## PF3D7_1302100 – Gamete antigen 27/25, Plasmodium falciparum

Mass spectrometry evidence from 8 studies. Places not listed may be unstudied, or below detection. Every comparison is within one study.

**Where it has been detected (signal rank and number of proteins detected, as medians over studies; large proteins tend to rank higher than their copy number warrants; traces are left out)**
* stage V gametocytes [rank 5 of 2300 (1 study)]
* cultured cells [rank 330 of 3800 (2 studies, 1 to 670)]
* gametocytes [rank 470 of 4300 (1 study)]
* cultured cells (Plasmodium falciparum with Homo sapiens) [rank 690 of 2500 (1 study)]
* asexual blood stage (Plasmodium falciparum with Homo sapiens) [rank 1700 of 5900 (1 study)]

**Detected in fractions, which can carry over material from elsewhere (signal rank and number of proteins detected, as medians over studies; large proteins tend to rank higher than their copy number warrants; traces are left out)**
* gametocytes, 25-35% sucrose fraction [rank 7 of 1600 (1 study)]
* gametocytes, 45-60% sucrose fraction [rank 14 of 1700 (1 study)]
* gametocytes, 35-45% sucrose fraction [rank 16 of 1700 (1 study)]

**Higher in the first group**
* GID1 knockout vs wild type [Plasmodium falciparum parasites in cultured human red blood cells, whole cell lysate]: 1.5-fold (n=5)
* rapamycin-induced RBX1 knockout vs DMSO, harvested at 44 h [asexual blood-stage Plasmodium falciparum 3D7 RBX1-HA DiCre parasites]: 2-fold (n=5)
* GD1 knockout vs wild type, day 5 [Plasmodium falciparum gametocytes in cultured human red blood cells]: 1.5-fold (n=5)

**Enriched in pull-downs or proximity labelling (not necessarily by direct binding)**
* PfSAMS-GFP-BirA pull-down vs wild-type NF54 control pull-down [streptavidin pull-downs from schizont-stage Plasmodium falciparum NF54 parasites cultured in human erythrocytes]: 2.3-fold (n=3)
* Pfs230-FLAG pull-down vs wild-type (untagged) pull-down [anti-FLAG pull-downs from stage V gametocytes of Plasmodium falciparum NF54/iGP2]: 2.5-fold (n=3)